Sphingosine 20:1

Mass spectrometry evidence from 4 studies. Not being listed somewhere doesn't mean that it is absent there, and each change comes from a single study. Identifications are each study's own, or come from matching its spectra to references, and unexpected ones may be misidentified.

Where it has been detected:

* basal ganglia (Mus musculus)	2 studies
* cerebellum (Mus musculus)	2 studies
* cerebral cortex (Mus musculus)	2 studies
* hippocampus (Mus musculus)	2 studies
* hypothalamus (Mus musculus)	2 studies
* medulla (Mus musculus)	2 studies
* midbrain (Mus musculus)	2 studies
* olfactory bulb (Mus musculus)	2 studies
* pons (Mus musculus)	2 studies
* thalamus (Mus musculus)	2 studies
* brain (Mus musculus)	1 study
* extensor digitorum longus muscle (Mus musculus)	1 study
* soleus muscle (Mus musculus)	1 study
* blood serum (Mus musculus)	1 study

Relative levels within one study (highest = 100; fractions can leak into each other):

* Mus musculus: thalamus 100, midbrain 76, pons 69, cerebral cortex 56, down to olfactory bulb 7

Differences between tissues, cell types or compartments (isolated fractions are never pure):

* cerebellum vs cerebral cortex — brain regions of 92-week-old wild-type C57BL/6N mice — 2.3-fold lower (n=16)
* hippocampus vs cerebral cortex — brain regions of 92-week-old wild-type C57BL/6N mice — 2-fold lower (n=16)
* olfactory bulb vs cerebral cortex — brain regions of 92-week-old wild-type C57BL/6N mice — 7.4-fold lower (n=15)